TG 22:4_40:10

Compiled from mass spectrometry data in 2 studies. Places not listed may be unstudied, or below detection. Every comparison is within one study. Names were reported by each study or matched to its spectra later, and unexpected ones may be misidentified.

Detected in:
- liver (Mus musculus) [1 study]
- liver tumor (Mus musculus) [1 study]

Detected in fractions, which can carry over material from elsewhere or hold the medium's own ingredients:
- SH-SY5Y cells, endolysosomes (Homo sapiens) [1 study]